**KKQ8 – Probable serine/threonine-protein kinase KKQ8, Saccharomyces cerevisiae**

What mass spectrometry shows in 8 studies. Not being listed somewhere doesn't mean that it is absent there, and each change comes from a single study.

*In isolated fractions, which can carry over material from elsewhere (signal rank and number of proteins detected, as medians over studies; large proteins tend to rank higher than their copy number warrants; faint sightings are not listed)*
cultured cells, 12,000 g pellet	rank 630 of 3600 (1 study)
cultured cells, 78,000 g pellet	rank 720 of 2800 (1 study)

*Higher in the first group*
nitrogen limitation (C/N 30) vs carbon limitation, in Saccharomyces cerevisiae chemostat cultures at dilution rate 0.2 per hour: 1.7-fold (n=2)
nitrogen limitation (C/N 50) vs carbon limitation, in Saccharomyces cerevisiae chemostat cultures at dilution rate 0.2 per hour: 1.8-fold (n=2)

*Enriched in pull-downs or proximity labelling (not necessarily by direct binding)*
Pex3-TurboID pull-down vs control without TurboID, both with 100 µM biotin for 3 h, in streptavidin pull-downs from Saccharomyces cerevisiae cells overexpressing Pex3 under the TEF1 promoter, grown in YPAD with biotin: 8.1-fold (n=3)
FLAG-tagged Jlp2 pull-down vs HA-tagged Jlp2 control, in anti-FLAG pull-downs from Saccharomyces cerevisiae cells: 43-fold (n=4)

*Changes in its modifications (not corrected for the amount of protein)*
S100 phosphorylation (P36004): nitrogen starvation vs exponential growth, wild type, in Saccharomyces cerevisiae wild-type cells grown in synthetic dextrose complete medium: 2.2-fold higher (n=6)
S103 phosphorylation (P36004): nitrogen starvation vs exponential growth, wild type, in Saccharomyces cerevisiae wild-type cells grown in synthetic dextrose complete medium: 1.9-fold lower (n=6)
S122 phosphorylation (P36004): nitrogen starvation vs exponential growth, wild type, in Saccharomyces cerevisiae wild-type cells grown in synthetic dextrose complete medium: 1.8-fold lower (n=6)
S131 phosphorylation (P36004): 8 days of starvation vs exponential growth, both untreated, in Saccharomyces cerevisiae cells grown in SD medium: quantified only in day 8 untreated (n=3)
S131 phosphorylation (P36004): starvation vs exponential growth, in Saccharomyces cerevisiae BY4741 cells: 2.1-fold higher (n=2)
S19 phosphorylation (P36004): 8 days of starvation vs exponential growth, both untreated, in Saccharomyces cerevisiae cells grown in SD medium: 5.8-fold higher (n=3)
S19 phosphorylation (P36004): heat shock vs exponential growth, both untreated, in Saccharomyces cerevisiae cells grown in SD medium: quantified only in exponential untreated (n=3)
S19 phosphorylation (P36004): starvation vs exponential growth, in Saccharomyces cerevisiae BY4741 cells: 4-fold higher (n=2)
S21 phosphorylation (P36004): starvation vs exponential growth, in Saccharomyces cerevisiae BY4741 cells: 11-fold lower (n=2)
S232 phosphorylation (P36004): rim15 deletion vs wild type, both treated with rapamycin for 1 h, in Saccharomyces cerevisiae cells grown in synthetic dextrose complete medium: 1.9-fold higher (n=3)
S232 phosphorylation (P36004): 8 days of starvation vs exponential growth, both untreated, in Saccharomyces cerevisiae cells grown in SD medium: 4.5-fold lower (n=3)
S232 phosphorylation (P36004): nitrogen starvation vs exponential growth, wild type, in Saccharomyces cerevisiae wild-type cells grown in synthetic dextrose complete medium: 1.7-fold higher (n=6)
S238 phosphorylation (P36004): nitrogen starvation vs exponential growth, wild type, in Saccharomyces cerevisiae wild-type cells grown in synthetic dextrose complete medium: 1.7-fold higher (n=6)
S241 phosphorylation (P36004): rapamycin for 1 h vs untreated, in npr1 deletion cells, in Saccharomyces cerevisiae cells grown in synthetic dextrose complete medium: 1.7-fold higher (n=3)
S241 phosphorylation (P36004): nitrogen starvation vs exponential growth, wild type, in Saccharomyces cerevisiae wild-type cells grown in synthetic dextrose complete medium: 1.6-fold higher (n=6)
S33 phosphorylation (P36004): nitrogen starvation vs exponential growth, wild type, in Saccharomyces cerevisiae wild-type cells grown in synthetic dextrose complete medium: 1.6-fold higher (n=6)
S33 phosphorylation (P36004): starvation vs exponential growth, in Saccharomyces cerevisiae BY4741 cells: 1.9-fold higher (n=2)
S37 phosphorylation (P36004): rapamycin for 1 h vs untreated, in npr1 deletion cells, in Saccharomyces cerevisiae cells grown in synthetic dextrose complete medium: 1.7-fold higher (n=3)
S37 phosphorylation (P36004): nitrogen starvation vs exponential growth, wild type, in Saccharomyces cerevisiae wild-type cells grown in synthetic dextrose complete medium: 2.1-fold higher (n=6)
S37 phosphorylation (P36004): starvation vs exponential growth, in Saccharomyces cerevisiae BY4741 cells: 1.8-fold higher (n=2)
S52 phosphorylation (P36004): nitrogen starvation vs exponential growth, wild type, in Saccharomyces cerevisiae wild-type cells grown in synthetic dextrose complete medium: 1.9-fold lower (n=6)
S66 phosphorylation (P36004): rapamycin for 1 h vs untreated, in npr1 deletion cells, in Saccharomyces cerevisiae cells grown in synthetic dextrose complete medium: 1.9-fold higher (n=3)
S66 phosphorylation (P36004): nitrogen starvation vs exponential growth, wild type, in Saccharomyces cerevisiae wild-type cells grown in synthetic dextrose complete medium: 1.6-fold higher (n=6)
S81 phosphorylation (P36004): nitrogen starvation vs exponential growth, wild type, in Saccharomyces cerevisiae wild-type cells grown in synthetic dextrose complete medium: 1.6-fold higher (n=6)
T64 phosphorylation (P36004): nitrogen starvation vs exponential growth, wild type, in Saccharomyces cerevisiae wild-type cells grown in synthetic dextrose complete medium: 2.5-fold lower (n=6)